== rpb5 DNA-directed RNA polymerases I, II, and III subunit RPABC1, Schizosaccharomyces pombe ==

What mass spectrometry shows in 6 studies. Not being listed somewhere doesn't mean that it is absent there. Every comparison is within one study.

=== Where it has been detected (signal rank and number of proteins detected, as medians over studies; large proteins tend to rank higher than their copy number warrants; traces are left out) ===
- cultured cells: #1100 of 2400 (3 studies, 1100 to 1300)

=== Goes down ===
- phosphate-free medium for 4 h vs before starvation, in Schizosaccharomyces pombe whole-cell lysates: 1.3x
- phosphate-free medium for 8 h vs before starvation, in Schizosaccharomyces pombe whole-cell lysates: 1.7x
- phosphate-free medium for 12 h vs before starvation, in Schizosaccharomyces pombe whole-cell lysates: 2x
- phosphate-free medium for 24 h vs before starvation, in Schizosaccharomyces pombe whole-cell lysates: 2.5x
- phosphate starvation for 12 h vs phosphate-replete medium, in culture medium of Schizosaccharomyces pombe cells grown in defined synthetic medium for 12 h: 1.7x (n=3)

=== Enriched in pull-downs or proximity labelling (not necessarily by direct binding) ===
- GFP-CENP-A (Cnp1) pull-down vs untagged control, in anti-GFP pull-downs of MNase-solubilized chromatin from fission yeast cells: 12x (n=4)
- Hap2-GFP pull-down vs untagged control, in anti-GFP pull-downs from fission yeast cells: 5.9x (n=3)
- Ino80-3HA pull-down vs untagged control, in anti-HA pull-downs from fission yeast cells: 6.1x (n=3)